Escherichia coli nadA Quinolinate synthase

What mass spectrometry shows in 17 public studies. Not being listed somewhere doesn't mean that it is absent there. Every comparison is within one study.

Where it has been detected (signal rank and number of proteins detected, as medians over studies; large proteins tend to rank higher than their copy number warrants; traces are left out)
- cultured cells — #1000 of 2100 (13 studies, middle half 760 to 1300)

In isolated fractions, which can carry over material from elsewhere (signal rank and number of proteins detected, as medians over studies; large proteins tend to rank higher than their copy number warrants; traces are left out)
- cultured cells, soluble fraction — #590 of 2100 (1 study)

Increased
- early stationary phase vs exponential phase, in Escherichia coli K-12 DH5α cells grown in M9LB medium: 1.9x (n=3)
- glucose plus casamino acids vs glucose only, wild type, in Escherichia coli BW25113 cells grown in M9 minimal medium: 1.8x (n=3)
- glucose plus casamino acids vs glucose only, argR deletion, in Escherichia coli BW25113 cells grown in M9 minimal medium: 3.2x (n=3)
- glucose plus casamino acids vs glucose only, strain LY177, in Escherichia coli cells grown in M9 minimal medium: 1.8x (n=3)

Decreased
- aerobic vs anaerobic growth, wild type, in uropathogenic Escherichia coli CFT073 cells grown in MOPS glucose minimal medium: 2.3x (n=3)
- aerobic vs anaerobic growth, wild type, in Escherichia coli K-12 MG1655 cells grown in MOPS glucose minimal medium: 1.8x (n=3)
- exponential phase vs lag phase, in Escherichia coli K-12 DH5α cells grown in M9LB medium: 1.8x (n=3)
- hfq deletion vs wild type, in Escherichia coli K-12 MG1655 cells grown in Gutnick minimal medium and nitrogen-starved for 24 h: 1.4x (n=3)
- Resc4 expression vs natural metC expression, in soluble fraction of E. coli delta metC cells grown in minimal medium to stationary phase: 3.6x (n=3)
- 0.05 mM IPTG vs no IPTG, phaB plasmid, in engineered E. coli strain MX203 cultures: quantified only in phaB uninduced (n=3)
- 0.5 mM IPTG vs no IPTG, phaB plasmid, in engineered E. coli strain MX203 cultures: 6.3x (n=3)

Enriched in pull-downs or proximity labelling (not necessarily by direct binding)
- DXPS-ABP 1 adduct pull-down vs biotin control, in pull-downs from Escherichia coli MG1655 lysate with immobilized DXPS-ABP 1 adducts: 3.9x (n=3, technical repeats)